# Homo sapiens tRNA (cytidine(32)/guanosine(34)-2'-O)-methyltransferase (FTSJ1) [Q9UET6] (entries 1 to 178 of 356)

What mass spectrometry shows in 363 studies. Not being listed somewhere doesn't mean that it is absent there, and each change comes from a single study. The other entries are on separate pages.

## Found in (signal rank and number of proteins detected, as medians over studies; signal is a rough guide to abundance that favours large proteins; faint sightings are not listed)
• pelvis bone marrow | #98 of 5500 (1 study)
• skull bone marrow | #110 of 4300 (1 study)
• vertebra bone marrow | #200 of 5400 (1 study)
• skull | #440 of 5100 (1 study)
• vertebra | #670 of 5700 (1 study)
• pelvis | #890 of 5400 (1 study)
• cholangiocytes | #1400 of 7500 (1 study)
• melanoma cells | #2100 of 7400 (1 study)
• blastocyst | #2000 of 5800 (1 study)
• PSN1 cells | #2400 of 8900 (1 study)
• OCI-AML2 cells | #1700 of 4400 (1 study)
• umbilical vein endothelial cells | #2000 of 5900 (3 studies, 320 to 3300)
• lymphoma cell lines | #2600 of 9100 (1 study)
• endothelial colony forming cells | #2700 of 8300 (1 study)
• SW1990 cells | #2600 of 7000 (1 study)
• cultured breast cell line | #2600 of 6900 (1 study)
• skin organoid epidermis | #2800 of 7100 (1 study)
• Flp-In 293 cells | #2900 of 7700 (1 study)
• urothelial cells | #2900 of 7500 (1 study)
• HT-1080 cells | #2800 of 6600 (4 studies, 2400 to 4200)
• HMC3 cells | #3100 of 8200 (1 study)
• urothelial cells (Homo sapiens with BK polyomavirus) | #3000 of 7500 (1 study)
• T2 cells | #2400 of 4700 (1 study)
• Ramos cells | #2300 of 4500 (1 study)
• HL-60 cells | #2400 of 4600 (2 studies, 1600 to 3300)
• fibroblasts (Homo sapiens with human cytomegalovirus) | #2900 of 6600 (1 study)
• U2OS cells | #3000 of 7000 (10 studies, middle half 2700 to 3800)
• SNU-423 cells | #2900 of 6600 (1 study)
• 2-cell embryo | #2800 of 6100 (1 study)
• A549 cells (Homo sapiens with Simian adenovirus Y25 with Severe acute respiratory syndrome coronavirus 2) | #2900 of 6400 (1 study)
• MOLM-13 cells | #2800 of 5800 (3 studies, 2100 to 3900)
• MAST109 cells | #3400 of 8700 (1 study)
• HUVEC | #3200 of 7500 (4 studies, 2500 to 5400)
• HEK293T cells | #3200 of 7300 (16 studies, middle half 2800 to 3700)
• HT-29 cells | #3600 of 9100 (3 studies, 3100 to 4000)
• OVSAHO cells | #2600 of 5000 (1 study)
• NCI-H660 cells | #3600 of 9500 (1 study)
• MDA-MB-468 cells | #2900 of 6200 (4 studies, 2400 to 4000)
• OV81.2 cells | #3200 of 7200 (1 study)
• QBI-293 cells | #3100 of 7000 (1 study)
• NT2-D1 cells | #2600 of 4800 (1 study)
• BT-474 cells | #3300 of 7700 (2 studies, 2900 to 3800)
• ES-2 cells | #2700 of 4800 (1 study)
• cancer-associated fibroblasts | #3100 of 6400 (1 study)
• H1299 cells | #3300 of 7500 (2 studies, 2600 to 4000)
• MDA-MB-231-LM2 cells | #2900 of 5600 (1 study)
• skeletal muscle myotubes | #2300 of 3600 (1 study)
• iPSC-derived midbrain progenitor cells | #3200 of 6700 (1 study)
• H460 cells | #3200 of 6500 (1 study)
• U1 cells (Homo sapiens with Human immunodeficiency virus 1) | #3200 of 6400 (1 study)
• LM2 cells | #3400 of 7400 (1 study)
• trophectoderm-like cells | #3700 of 8600 (1 study)
• foreskin fibroblasts | #2800 of 4800 (1 study)
• OVCAR-8 cells | #3200 of 6300 (2 studies, 2800 to 3600)
• LNCaP cells | #3500 of 7800 (2 studies, 3100 to 4000)
• SW480 cells | #3600 of 7900 (5 studies, 3400 to 4400)
• SK-N-BE(2)-C cells | #2800 of 4700 (1 study)
• Flp-In T-REx 293 cells | #3700 of 8300 (1 study)
• PC-3 cells | #3400 of 7200 (6 studies, 2700 to 4700)
• MRC-5 cells (Homo sapiens with Simian adenovirus Y25 with Severe acute respiratory syndrome coronavirus 2) | #3100 of 5900 (1 study)
• renal proximal tubular epithelial cells (Homo sapiens with BK polyomavirus) | #3500 of 7500 (1 study)
• KCNR cells | #3800 of 8700 (1 study)
• MIA PaCa-2 cells | #3200 of 6100 (5 studies, 2800 to 4800)
• skin fibroblasts | #3100 of 5700 (3 studies, 2500 to 6100)
• DLD-1 cells | #3900 of 8900 (3 studies, 2800 to 4100)
• Kasumi-1 cells | #2800 of 4500 (1 study)
• T cells | #2700 of 4200 (2 studies, 2500 to 2900)
• renal proximal tubular epithelial cells | #3600 of 7500 (1 study)
• HUVEC-CS cells | #3200 of 5900 (1 study)
• SK-MEL-147 cells | #3700 of 8000 (1 study)
• coronary artery endothelial cells | #2900 of 4800 (1 study)
• MV4-11 cells | #3500 of 7000 (4 studies, 2600 to 4800)
• NCI-H1975 cells | #3700 of 7900 (1 study)
• endothelial cells | #2800 of 4300 (1 study)
• NBL-S cells | #2600 of 3900 (1 study)
• U937 cells | #3100 of 5400 (4 studies, 2300 to 3700)
• MDA-MB-231 cells | #3300 of 6000 (14 studies, middle half 2900 to 3900)
• glioma stem cells | #3500 of 7000 (1 study)
• CaOV3 cells | #3000 of 5000 (1 study)
• MRC-5 cells | #3300 of 5900 (1 study)
• fibroblasts (Homo sapiens with Murine respirovirus) | #3700 of 7300 (1 study)
• hTERT RPE-1 cells | #3800 of 7800 (2 studies, 3600 to 4000)
• MFM223 and MDA-MB-231 cells | #3600 of 6900 (1 study)
• fibroblasts | #3700 of 7300 (3 studies, 3100 to 5200)
• IGROV1 cells | #3100 of 5200 (1 study)
• MelJuSo cells | #3500 of 6700 (1 study)
• A375 cells | #3400 of 6200 (10 studies, middle half 3300 to 3600)
• NB1 cells | #3900 of 8300 (2 studies, 3400 to 4500)
• HEL cells | #3200 of 5500 (1 study)
• K562 cells | #3600 of 7000 (15 studies, middle half 3100 to 4100)
• THP-1 cells | #3100 of 5000 (4 studies, 1300 to 3800)
• HaCaT cells | #4000 of 8400 (3 studies, 3900 to 4700)
• A549 cells | #3800 of 7700 (12 studies, middle half 3000 to 4600)
• MM.1S cells | #3600 of 6900 (4 studies, 3200 to 4200)
• SH-SY5Y cells | #4000 of 8400 (9 studies, middle half 3900 to 4900)
• LPS141 cells | #3600 of 6600 (1 study)
• JHOC-5 cells | #3600 of 6900 (2 studies, 3000 to 4200)
• MCF10A cells | #3800 of 7300 (4 studies, 3100 to 4900)
• bone marrow mesenchymal stem cells | #3700 of 7100 (1 study)
• gingival fibroblasts (Homo sapiens with Human alphaherpesvirus 1) | #3200 of 5200 (1 study)
• fibroblasts (Homo sapiens with Human betaherpesvirus 5) | #3700 of 6900 (1 study)
• T-REx-293 cells | #4200 of 8900 (1 study)
• giant cell tumor of bone cells | #3700 of 7000 (1 study)
• HepG2 cells | #3900 of 7700 (13 studies, middle half 3200 to 4200)
• HEK293 cells | #3800 of 7100 (25 studies, middle half 3300 to 4100)
• iPSC-derived macrophages | #4300 of 9100 (1 study)
• JeKo-1 cells | #3300 of 5500 (1 study)
• SNU-C5 cells (Homo sapiens with Escherichia coli) | #4300 of 9100 (1 study)
• SNU-C5 cells | #4000 of 8000 (1 study)
• SK-OV-3 cells | #3200 of 4900 (1 study)
• SK-MEL-2 cells | #3700 of 6600 (1 study)
• cancer cell lines | #3800 of 6900 (2 studies, 3000 to 4600)
• NCI-H292 cells | #3500 of 6000 (1 study)
• PANC-1 cells | #3900 of 7200 (4 studies, 3600 to 4300)
• A375R cells | #3400 of 5600 (1 study)
• HCT116 cells | #3900 of 7400 (11 studies, middle half 3700 to 4300)
• Ishikawa cells | #3800 of 6800 (1 study)
• iPSC-derived cardiomyocytes | #4300 of 8800 (2 studies, 3600 to 5000)
• SW620 cells | #3800 of 6800 (3 studies, 3800 to 4000)
• iPSC-derived astrocytes | #3800 of 6900 (2 studies, 3300 to 4300)
• Panc 10.05 cells | #3400 of 5500 (1 study)
• Mast97 cells | #4300 of 8700 (1 study)
• RKO cells | #3600 of 5900 (5 studies, 1600 to 4800)
• OPM-2 cells | #4200 of 8100 (1 study)
• Hep3B2.1-7 cells | #3800 of 6600 (1 study)
• GSC456 glioblastoma stem cells | #3900 of 7000 (1 study)
• SUM159PT cells | #3700 of 6000 (4 studies, 3100 to 3700)
• KM12C cells | #3900 of 6800 (1 study)
• NIH:OVCAR-3 cells | #3300 of 4900 (1 study)
• MEG-01 cells | #4100 of 7400 (1 study)
• Caco-2 cells | #3600 of 5800 (2 studies, 2100 to 5100)
• IMR-90 cells | #4100 of 7500 (1 study)
• A549 cells (Homo sapiens with Influenza B virus) | #3500 of 5300 (1 study)
• HFFF-TERT fibroblasts (Homo sapiens with human cytomegalovirus) | #4100 of 7300 (1 study)
• LP-1 cells | #4300 of 8100 (1 study)
• MCF7 cells | #4300 of 8000 (5 studies, 4200 to 5200)
• EOL-1 cells | #3700 of 5900 (1 study)
• bronchial epithelial cells (Homo sapiens with Severe acute respiratory syndrome coronavirus 2) | #3500 of 5400 (1 study)
• embryoid bodies | #4700 of 9500 (1 study)
• iPSC-derived endothelial cells | #4000 of 6700 (1 study)
• HaCaT cells (Homo sapiens with Human alphaherpesvirus 1) | #3900 of 6600 (1 study)
• OCI-AML5 cells | #3700 of 5900 (1 study)
• HAP1 cells | #4100 of 7100 (9 studies, middle half 3300 to 4400)
• bronchial epithelial cells (Homo sapiens with Severe acute respiratory syndrome-related coronavirus) | #3600 of 5400 (1 study)
• 1BR3-hTERT cells | #4200 of 7400 (1 study)
• HEK293 Flp-In cells | #4500 of 8400 (1 study)
• A549-ACE2 cells (Homo sapiens with Severe acute respiratory syndrome-related coronavirus) | #3700 of 5700 (1 study)
• colon cancer cells | #3800 of 6100 (1 study)
• osteosarcoma cells | #4100 of 7100 (1 study)
• EGI-1 cells | #3700 of 5800 (1 study)
• BE(2)-C cells | #4200 of 7400 (1 study)
• T-ALL cells | #4300 of 7500 (1 study)
• induced pluripotent stem cells | #4400 of 7900 (10 studies, middle half 3500 to 4600)
• Huh7 cells (Homo sapiens with MERS coronavirus) | #4100 of 6900 (1 study)
• LM3 cells | #3600 of 5300 (1 study)
• 293T cells | #4300 of 7600 (1 study)
• NALM-6 cells | #4500 of 8100 (1 study)
• AC16 cells | #4000 of 6500 (2 studies, 3800 to 4200)
• Calu-3 cells (Homo sapiens with Severe acute respiratory syndrome coronavirus 2) | #4300 of 7500 (2 studies, 4100 to 4500)
• A2780 cells | #4300 of 7300 (3 studies, 3300 to 4800)
• dermal fibroblasts | #4000 of 6400 (3 studies, 3000 to 4200)
• H441 cells | #4400 of 7700 (2 studies, 3700 to 5100)
• mesenchymal stem cells | #4200 of 6900 (2 studies, 3500 to 4800)
• HFFF-TERT fibroblasts (Homo sapiens with Human betaherpesvirus 5) | #4200 of 7000 (2 studies, 3800 to 4600)
• BLM cells | #4400 of 7700 (1 study)
• KM12SM cells | #4100 of 6700 (1 study)
• bronchial epithelial cells | #3700 of 5500 (1 study)
• glioblastoma cells | #4700 of 8700 (2 studies, 4400 to 5000)
• cervical squamous cell carcinoma cells | #4100 of 6300 (1 study)
• 293T cells (Homo sapiens with Severe acute respiratory syndrome coronavirus 2) | #4400 of 7600 (1 study)
• tumor pericytes | #3800 of 5600 (1 study)
• LS174T cells | #4000 of 6000 (1 study)
• LNCaP AI cells | #4200 of 6700 (1 study)
• A431 cells | #4600 of 8000 (2 studies, 3900 to 5300)
• SIG-M5 cells | #3900 of 5800 (1 study)
• GP2d cells | #4200 of 6700 (1 study)
• MM6 cells | #4000 of 5900 (1 study)
• T47D cells | #3900 of 5600 (1 study)